# Equus caballus GLB1, Beta-galactosidase [A0A3Q2ID54]

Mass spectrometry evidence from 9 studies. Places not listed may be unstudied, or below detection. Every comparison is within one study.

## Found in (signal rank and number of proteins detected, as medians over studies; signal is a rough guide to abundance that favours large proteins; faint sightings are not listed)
- yolk sac fluid	no. 140 of 660 (1 study)
- seminal plasma	no. 130 of 550 (1 study)
- myofibroblasts	no. 670 of 3200 (1 study)
- superficial digital flexor tendon	no. 1100 of 4600 (1 study)
- deep digital flexor tendon	no. 1100 of 3900 (1 study)
- articular cartilage	no. 960 of 3000 (1 study)
- common digital extensor tendon	no. 1200 of 3800 (1 study)
- endometrium	no. 1100 of 2000 (1 study)
- right atrium	no. 1800 of 3900 (2 studies, 1100 to 2400)
- left ventricle	no. 1700 of 3600 (2 studies, 1000 to 2400)
- left atrium	no. 1600 of 3100 (3 studies, 1200 to 2500)
- right ventricle	no. 2500 of 4600 (1 study)